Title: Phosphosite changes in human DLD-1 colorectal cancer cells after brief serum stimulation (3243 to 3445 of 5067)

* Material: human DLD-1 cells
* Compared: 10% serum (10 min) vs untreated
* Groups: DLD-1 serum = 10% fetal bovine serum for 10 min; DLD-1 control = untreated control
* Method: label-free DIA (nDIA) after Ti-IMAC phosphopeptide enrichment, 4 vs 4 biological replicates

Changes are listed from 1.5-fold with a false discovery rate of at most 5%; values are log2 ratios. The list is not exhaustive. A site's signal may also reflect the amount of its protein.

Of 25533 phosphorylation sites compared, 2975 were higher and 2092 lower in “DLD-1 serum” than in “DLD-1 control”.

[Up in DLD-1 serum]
PRR12 S582 [Q9ULL5]: +1.6, 4/4 agree; GPRIN1 S799 [Q7Z2K8]: +1.6, 4/4 agree; INPPL1 S1176 [O15357]: +1.6, 4/4 agree; CLASP2 S430 [O75122]: +1.6, 4/4 agree; SLC12A4 S51 [Q9UP95]: +1.6, 4/4 agree; KIF15 T1144 [Q9NS87]: +1.6, 4/4 agree; DPYSL2 S570 [Q16555]: +1.6, 4/4 agree; SLC16A2 T80 [P36021]: +1.6, 4/4 agree; HSPB1 S15 [P04792]: +1.6, 4/4 agree; KMT2C S3521 [Q8NEZ4]: +1.6, 4/4 agree; CARMIL1 S1101 [Q5VZK9]: +1.6, 4/4 agree; YTHDC1 S118 [Q96MU7]: +1.6, 4/4 agree; AHNAK T4100 [Q09666]: +1.6, 4/4 agree; TMEM209 Y203 [Q96SK2]: +1.6, 4/4 agree; POU2F3 S287 [Q9UKI9]: +1.6, 4/4 agree; CAD T1906 [P27708]: +1.6, 4/4 agree; VPS13D S1573 [Q5THJ4]: +1.6, 4/4 agree; RAI14 T249 [Q9P0K7]: +1.6, 4/4 agree; GAB1 S389 [Q13480]: +1.6, 4/4 agree; CABIN1 T2154 [Q9Y6J0]: +1.6, 4/4 agree; CDK1 S39 [P06493]: +1.6, 4/4 agree; UCK1 S253 [Q9HA47]: +1.6, 4/4 agree; MYCBP2 S3090 [O75592]: +1.6, 4/4 agree.
CABLES1 S242 [Q8TDN4]: +1.6, 4/4 agree; MTUS1 S1203 [Q9ULD2]: +1.6, 4/4 agree; TP53BP1 S119 [Q12888]: +1.6, 4/4 agree; ARHGEF16 S208 [Q5VV41]: +1.6, 4/4 agree; USP5 T623 [P45974]: +1.6, 4/4 agree; GPATCH8 T293 [Q9UKJ3]: +1.6, 4/4 agree; PCNX3 S505 [Q9H6A9]: +1.6, 4/4 agree; PATZ1 S243 [Q9HBE1]: +1.6, 4/4 agree; PALM2AKAP2 S951 [Q9Y2D5]: +1.6, 4/4 agree; MAP2 S836 and/or T838 [P11137]: +1.5, 4/4 agree; PARN S557 [O95453]: +1.5, 4/4 agree; CTDSPL S89 [O15194]: +1.5, 4/4 agree; PPHLN1 S110 [Q8NEY8]: +1.5, 4/4 agree; SHROOM3 S816 [Q8TF72]: +1.5, 4/4 agree; DUSP6 S351 [Q16828]: +1.5, 4/4 agree; ZNF609 S413 [O15014]: +1.5, 4/4 agree; EHBP1 S408 [Q8NDI1]: +1.5, 4/4 agree; ATF4 S69 [P18848]: +1.5, 4/4 agree; AHNAK S4908 [Q09666]: +1.5, 4/4 agree; TPX2 S125 [Q9ULW0]: +1.5, 4/4 agree; ATR S435 [Q13535]: +1.5, 4/4 agree; PDAP1 S178 [Q13442]: +1.5, 4/4 agree; SPRED2 S168 [Q7Z698]: +1.5, 4/4 agree.
SLC20A1 S335 [Q8WUM9]: +1.5, 4/4 agree; SCRIB T1342 [Q14160]: +1.5, 4/4 agree; BBX S159 [Q8WY36]: +1.5, 4/4 agree; BRCA2 T772 [P51587]: +1.5, 4/4 agree; TMEM131 S1871 [Q92545]: +1.5, 4/4 agree; KMT2C S1493 [Q8NEZ4]: +1.5, 4/4 agree; TJP1 S1617 [Q07157]: +1.5, 4/4 agree; ZDHHC5 T659 [Q9C0B5]: +1.5, 4/4 agree; MPRIP S663 [Q6WCQ1]: +1.5, 4/4 agree; ASF1A S175 [Q9Y294]: +1.5, 4/4 agree; SHROOM3 S419 [Q8TF72]: +1.5, 4/4 agree; CIC S2203 [Q96RK0]: +1.5, 4/4 agree; AHNAK S2423 [Q09666]: +1.5, 4/4 agree; CDT1 S411 [Q9H211]: +1.5, 4/4 agree; NEDD4L S312 [Q96PU5]: +1.5, 4/4 agree; MRE11 S619 [P49959]: +1.5, 4/4 agree; POLA1 S186 [P09884]: +1.5, 4/4 agree; ARHGEF2 T679 [Q92974]: +1.5, 4/4 agree; CEP57 T58 [Q86XR8]: +1.5, 4/4 agree; CALCOCO2 S388 [Q13137]: +1.5, 4/4 agree; ZNF318 S501 [Q5VUA4]: +1.5, 4/4 agree; WAC S266 [Q9BTA9]: +1.5, 4/4 agree; AFF4 S836 [Q9UHB7]: +1.5, 4/4 agree.
RBM33 Y835 [Q96EV2]: +1.5, 4/4 agree; NUP153 S633 [P49790]: +1.5, 4/4 agree; INPPL1 S1167 [O15357]: +1.5, 4/4 agree; DTNB T356 [O60941]: +1.5, 4/4 agree; PPME1 S15 [Q9Y570]: +1.5, 4/4 agree; GAB1 S551 [Q13480]: +1.5, 4/4 agree; GBF1 S600 [Q92538]: +1.5, 4/4 agree; SOWAHC T479 [Q53LP3]: +1.5, 4/4 agree; BCAR1 S489 [P56945]: +1.5, 4/4 agree; ADD1 S12 [P35611]: +1.5, 4/4 agree; CBX6 S143 [O95503]: +1.5, 4/4 agree; AHNAK S5110 [Q09666]: +1.5, 4/4 agree; GTF2E2 S18 [P29084]: +1.5, 4/4 agree; GZF1 S166 [Q9H116]: +1.5, 4/4 agree; PPFIBP2 S329 [Q8ND30]: +1.5, 4/4 agree; MYO9A S2294 [B2RTY4]: +1.5, 4/4 agree; ZFYVE9 S668 [O95405]: +1.5, 4/4 agree; ARHGEF17 S619 [Q96PE2]: +1.5, 4/4 agree; PALLD S766 [Q8WX93]: +1.5, 4/4 agree; PRICKLE3 Y119 [O43900]: +1.5, 4/4 agree; CLSPN S1316 [Q9HAW4]: +1.5, 4/4 agree; RTEL1 S779 [Q9NZ71]: +1.5, 4/4 agree; CDC42EP3 S144 [Q9UKI2]: +1.5, 4/4 agree.
TMF1 S77 [P82094]: +1.5, 4/4 agree; E2F4 S218 [Q16254]: +1.5, 4/4 agree; TAF3 S199 [Q5VWG9]: +1.5, 4/4 agree; ODAD4 S624 [Q96NG3]: +1.5, 4/4 agree; ODAD4 S616 [Q96NG3]: +1.5, 4/4 agree; CNNM3 S661 [Q8NE01]: +1.5, 4/4 agree; ARHGAP32 S821 [A7KAX9]: +1.5, 4/4 agree; SEC61B S49 [P60468]: +1.5, 4/4 agree; SERBP1 S330 [Q8NC51]: +1.5, 4/4 agree; ANK3 S4298 [Q12955]: +1.5, 4/4 agree.

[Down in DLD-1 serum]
FRYL S1972 [O94915]: -0.9, 4/4 agree; CLASP1 S797 [Q7Z460]: -0.9, 4/4 agree; DCP1B S147 [Q8IZD4]: -0.9, 4/4 agree; PKP3 S115 [Q9Y446]: -0.9, 4/4 agree; CHAF1B T433 [Q13112]: -0.9, 4/4 agree; ZDHHC8 S606 [Q9ULC8]: -0.9, 4/4 agree; RIN2 S366 [Q8WYP3]: -0.9, 4/4 agree; MAP2 T1656 [P11137]: -0.9, 4/4 agree; INO80E S98 [Q8NBZ0]: -0.9, 4/4 agree; DAPK1 S696 [P53355]: -0.9, 4/4 agree; MAF1 S68 [Q9H063]: -0.9, 4/4 agree; SEC23IP S126 [Q9Y6Y8]: -0.9, 4/4 agree; C2CD3 S2146 [Q4AC94]: -0.9, 4/4 agree; PHF2 S899 [O75151]: -0.9, 4/4 agree; BRSK2 S393 [Q8IWQ3]: -0.9, 4/4 agree; CCDC120 S331 [Q96HB5]: -0.9, 4/4 agree; SPRY2 S118 [O43597]: -0.9, 4/4 agree; SHROOM2 S152 [Q13796]: -0.9, 4/4 agree; RFX1 S204 [P22670]: -0.9, 4/4 agree; TBC1D10B S22 [Q4KMP7]: -0.9, 4/4 agree; PARG S133 [Q86W56]: -0.9, 4/4 agree; EEA1 S356 [Q15075]: -0.9, 4/4 agree; SIPA1L1 S255 [O43166]: -0.9, 4/4 agree; STON2 S296 [Q8WXE9]: -0.9, 4/4 agree; SIPA1L1 S1078 [O43166]: -0.9, 4/4 agree; SPAST S268 [Q9UBP0]: -0.9, 4/4 agree; PABIR2 S137 [Q7Z309]: -0.9, 4/4 agree; MICALL2 S143 [Q8IY33]: -0.9, 4/4 agree; MAP7D1 S366 [Q3KQU3]: -0.9, 4/4 agree; CHMP1A S101 [Q9HD42]: -0.9, 4/4 agree.
KIAA1671 T1059 [Q9BY89]: -0.9, 4/4 agree; RESF1 T469 [Q9HCM1]: -0.9, 4/4 agree; HSPA9 S162 [P38646]: -0.9, 4/4 agree; ERBB2 T1166 [P04626]: -0.9, 4/4 agree; PKP3 S280 [Q9Y446]: -0.9, 4/4 agree; CAMLG S40 [P49069]: -0.9, 4/4 agree; FAM117B S307 [Q6P1L5]: -0.9, 4/4 agree; MAP7 S335 [Q14244]: -0.9, 4/4 agree; HIVEP2 S314 [P31629]: -0.9, 4/4 agree; SP4 S594 [Q02446]: -0.9, 4/4 agree; SYNPO S833 [Q8N3V7]: -0.9, 4/4 agree; OSBPL10 S64 [Q9BXB5]: -0.9, 4/4 agree; EIF4ENIF1 S78 [Q9NRA8]: -0.9, 4/4 agree; SRRM1 S607 [Q8IYB3]: -0.9, 4/4 agree; BRD8 S383 [Q9H0E9]: -0.9, 4/4 agree; TBC1D13 S184 [Q9NVG8]: -0.9, 4/4 agree; SHB S211 [Q15464]: -0.9, 4/4 agree; NUFIP2 S608 [Q7Z417]: -0.9, 4/4 agree; KIAA0930 S267 [Q6ICG6]: -0.9, 4/4 agree; DOCK6 S1343 [Q96HP0]: -0.9, 4/4 agree; CEP192 S76 [Q8TEP8]: -0.9, 4/4 agree; DYRK1A S555 [Q13627]: -0.9, 4/4 agree; CLASP1 S594 [Q7Z460]: -0.9, 4/4 agree; NR2C2 S55 [P49116]: -0.9, 4/4 agree; ANKRD26 S631 [Q9UPS8]: -0.9, 4/4 agree; CLOCK S427 [O15516]: -0.9, 4/4 agree; GEMIN7 T3 [Q9H840]: -0.9, 4/4 agree; SMG1 T3573 [Q96Q15]: -0.9, 4/4 agree; SMG1 S3570 [Q96Q15]: -0.9, 4/4 agree; SIPA1L1 S1393 [O43166]: -0.9, 4/4 agree.
DNM1L S529 [O00429]: -0.9, 4/4 agree; CNN3 S162 [Q15417]: -0.9, 4/4 agree; RBM34 S28 [P42696]: -0.9, 4/4 agree; KALRN T1913 [O60229]: -0.9, 4/4 agree; PCBP1 S173 [Q15365]: -0.9, 4/4 agree; CRACDL S910 [Q6NV74]: -0.9, 4/4 agree; DCDC2 S270 [Q9UHG0]: -0.9, 4/4 agree; SPTAN1 S572 [Q13813]: -0.9, 4/4 agree; CNKSR1 S314 [Q969H4]: -0.9, 4/4 agree; GAPVD1 S466 [Q14C86]: -0.9, 4/4 agree; ERBIN Y884 [Q96RT1]: -0.9, 4/4 agree; CAMSAP2 S1313 [Q08AD1]: -0.9, 4/4 agree; HECTD1 S1567 [Q9ULT8]: -0.9, 4/4 agree; EGLN1 S125 [Q9GZT9]: -0.9, 4/4 agree; SPEN T2460 [Q96T58]: -0.9, 4/4 agree; PTPRJ S1009 [Q12913]: -0.9, 4/4 agree; MARK3 T549 [P27448]: -0.9, 4/4 agree; MINK1 S601 [Q8N4C8]: -0.9, 4/4 agree; RIF1 S2176 [Q5UIP0]: -0.9, 4/4 agree; CPOX S416 [P36551]: -0.9, 4/4 agree; ARHGDIA S47 [P52565]: -0.9, 4/4 agree; MADD S862 [Q8WXG6]: -0.9, 4/4 agree; MARK3 S400 [P27448]: -0.9, 4/4 agree; MAST2 S1240 [Q6P0Q8]: -0.9, 4/4 agree; GAPDH S151 [P04406]: -0.9, 4/4 agree; TACC2 T1426 [O95359]: -0.9, 4/4 agree; NIPBL S280 [Q6KC79]: -0.9, 4/4 agree; EP400 S1547 [Q96L91]: -0.9, 4/4 agree; SCRIB S1625 [Q14160]: -0.8, 4/4 agree; MARK2 S390 [Q7KZI7]: -0.8, 4/4 agree.
TJP1 S1111 [Q07157]: -0.8, 4/4 agree; TEX2 S222 [Q8IWB9]: -0.8, 4/4 agree; CDCA2 T412 [Q69YH5]: -0.8, 4/4 agree; BCL9L S1010 [Q86UU0]: -0.8, 4/4 agree; SVIL S1120 [O95425]: -0.8, 4/4 agree; CAMK2G T369 [Q13555]: -0.8, 4/4 agree; MED14 S986 [O60244]: -0.8, 4/4 agree; APC Y1376 [P25054]: -0.8, 4/4 agree; ARHGAP12 S103 [Q8IWW6]: -0.8, 4/4 agree; PCF11 S511 [O94913]: -0.8, 4/4 agree; TJP1 S1579 [Q07157]: -0.8, 4/4 agree.